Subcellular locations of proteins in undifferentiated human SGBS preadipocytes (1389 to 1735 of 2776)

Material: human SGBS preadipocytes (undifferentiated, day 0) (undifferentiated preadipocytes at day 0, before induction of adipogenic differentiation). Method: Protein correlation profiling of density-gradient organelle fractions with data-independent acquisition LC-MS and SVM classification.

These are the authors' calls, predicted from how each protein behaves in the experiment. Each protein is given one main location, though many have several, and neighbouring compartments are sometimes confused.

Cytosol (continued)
Gene	Note
TCEAL3	UniProt gives nucleus
TDP2	
TDRD7	
TF	UniProt gives secreted
TFE3	
TFEB	
TFG	
TGFB1I1	
THADA	
THOP1	
TIAL1	
TIGAR	
TIPRL	
TJAP1	UniProt gives Golgi and cell junction
TK1	
TKFC	
TKT	
TLE5	UniProt gives nucleus
TMA7B	
TMED8	
TMEM263	UniProt gives membrane
TMEM45A	UniProt gives membrane
TMSB10	
TMSB4X	
TNFAIP3	
TNFAIP8	
TNFAIP8L3	
TNPO1	
TNPO2	
TNPO3	
TOLLIP	
TOM1	
TOMM34	
TOP2A	
TP53I3	
TPD52L1	
TPD52L2	
TPI1	
TPM1	
TPM2	
TPM3	
TPMT	
TPST1	UniProt gives Golgi
TPT1	
TRADD	
TRAF2	
TRAF3IP2	
TRAFD1	
TRAPPC1	UniProt gives Golgi and endoplasmic reticulum
TRAPPC10	UniProt gives Golgi
TRAPPC2	
TRAPPC2L	
TRAPPC4	UniProt gives postsynaptic cell membrane and Golgi
TRAPPC6B	UniProt gives Golgi and endoplasmic reticulum
TRIM16	
TRIM21	
TRIM23	
TRIM26	
TRIM32	
TRIM38	
TRIM44	
TRIM47	
TRIM5	
TRIM62	
TRIM65	
TRIOBP	
TRIP10	
TRIP13	
TRIP6	
TRIR	
TRIT1	
TRMT11	
TRMT2B	UniProt gives mitochondrion
TRMT5	
TRNT1	
TSC22D2	
TSEN34	
TSG101	
TSNAX	
TTC28	
TTC38	
TTC39B	
TTC39C	
TTC4	
TTC5	
TTC9C	
TTI1	
TTL	
TTLL12	
TTPAL	
TUBA1B	
TUBA1C	
TUBA3C	
TUBB	
TUBB2A	
TUBB3	
TUBB4B	
TUBB6	
TUFT1	UniProt gives secreted
TXN	
TXNDC17	
TXNL4A	UniProt gives nucleus
TYMP	
TYMS	
UAP1	
UAP1L1	
UBA1	
UBA5	
UBA7	
UBAC1	
UBAP1	
UBE2A	
UBE2D1	
UBE2E2	
UBE2F	
UBE2G1	
UBE2H	
UBE2I	
UBE2K	
UBE2L3	
UBE2L6	
UBE2M	
UBE2N	
UBE2O	
UBE2Q1	
UBE2R2	
UBE2Z	
UBE4B	
UBFD1	
UBL4A	
UBL5	
UBLCP1	UniProt gives nucleus
UBQLN4	
UBR1	
UBR3	UniProt gives membrane
UBXN1	
UBXN2A	
UBXN7	UniProt gives nucleus
UCHL1	
UCHL3	
UCK2	
UEVLD	
UFD1	
UFM1	
UFSP1	
UMPS	
UNC13B	
UNC45A	
UPP1	
URB2	UniProt gives nucleus and nucleolus
URGCP	
URM1	
UROD	
USB1	UniProt gives nucleus
USO1	
USP13	
USP19	UniProt gives endoplasmic reticulum
USP28	UniProt gives nucleus and nucleoplasm
USP33	
USP34	
USP4	
USP47	
USP5	
USP53	UniProt gives cell junction and tight junction
USP8	
VASP	
VAT1	
VAT1L	
VAV2	
VBP1	
VCL	
VCP	
VGLL4	UniProt gives nucleus
VHL	
VIPAS39	
VPS25	
VPS26A	
VPS36	
VPS37A	UniProt gives late endosome membrane and nucleus
VPS4B	UniProt gives late endosome membrane
VTA1	
WARS1	
WASF1	
WASHC2A	UniProt gives early endosome membrane and cell membrane
WASL	
WBP2	
WDFY2	
WDR1	
WDR13	
WDR41	
WDR44	
WDR45	
WDR54	
WDR55	
WDR6	
WDR73	
WDTC1	
WIPF1	
WIPF2	
WIPI1	
WNK1	
WWC2	
WWTR1	
XIAP	
XPNPEP1	
XPO1	
XPO6	
XPO7	
XPOT	
XYLB	
YAP1	
YARS1	
YRDC	
YWHAB	
YWHAE	
YWHAG	
YWHAH	
YWHAQ	
YWHAZ	
ZBTB45	UniProt gives nucleus
ZC3HAV1L	
ZDHHC1	UniProt gives endosome membrane and endoplasmic reticulum
ZFAND1	
ZFAND5	
ZFP36L1	
ZFYVE16	
ZFYVE9	
ZNF428	
ZNF695	UniProt gives nucleus
ZNG1C	
ZNRD2	
ZPR1	
ZWILCH	UniProt gives chromosome and centromere
ZYG11B	
ZYX	

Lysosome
Gene	Note
ABCA8	
ABCB6	
ACP2	
AGA	
ARSA	
ARSB	
ARSK	
ASAH1	
BRI3	
C2CD2L	UniProt gives endoplasmic reticulum and cell membrane
CD68	
CLCN7	
CREG1	
CTBS	
CTSA	
CTSB	
CTSC	
CTSD	
CTSL	
DAB2	UniProt gives cytoplasm and cytoplasmic vesicle
DNASE1L1	UniProt gives endoplasmic reticulum
DNASE2	
FUCA1	
GAA	
GALC	
GALNS	
GBA1	
GGH	
GLA	
GLB1	
GLMP	
GM2A	
GNS	
GOLGA7	UniProt gives Golgi
GPNMB	
GPRC5A	
GYG1	UniProt gives cytoplasm and nucleus
GYS1	
HEXA	
HEXB	
HGSNAT	
HLA-B	UniProt gives cell membrane and endoplasmic reticulum
HLA-E	UniProt gives cell membrane and Golgi
HSF1	UniProt gives nucleus and cytoplasm
IDS	
IDUA	
IFI30	
LAMTOR4	
LAMTOR5	
LGMN	
LIPA	
LMBRD1	
MAN2B1	
MANBA	
MFSD9	
MINDY2	
NAGA	
NAGLU	
NEU1	
NHLRC3	UniProt gives secreted
NPC1	
NPC2	
OCC1	
P2RX4	
PLA2G15	
PLBD2	
PLD3	
PRCP	
PSAP	
PTTG1IP	
RFFL	
RNASET2	
RNF13	
RNF167	
SCAMP4	
SCPEP1	UniProt gives secreted
SEMA4C	UniProt gives postsynaptic density membrane and cytoplasmic vesicle
SERPINE2	UniProt gives secreted and extracellular space
SGSH	
SIAE	
SLC17A5	
SLC35F6	
SLC36A1	
SMPD1	
SMPDL3A	UniProt gives secreted
SPPL2A	
STK11IP	UniProt gives cytoplasm
STON1-GTF2A1L	
TCIRG1	
TMEM192	
TNFRSF1A	UniProt gives cell membrane and Golgi

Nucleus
Gene name	Note
A0A087WWQ2	
A0A2R8Y4U1	
ACIN1	
ACTL6A	
ADAR	
ADARB1	
ADNP	
AFAP1	UniProt gives cytoplasm and cytoskeleton
AGPAT2	UniProt gives endoplasmic reticulum
AHCTF1	
AKAP17A	
AKAP8	
ALKBH5	
ALYREF	
ANGEL2	
ANGPTL4	UniProt gives secreted and extracellular space
ANP32A	
ANP32B	
ANP32E	
API5	
APLF	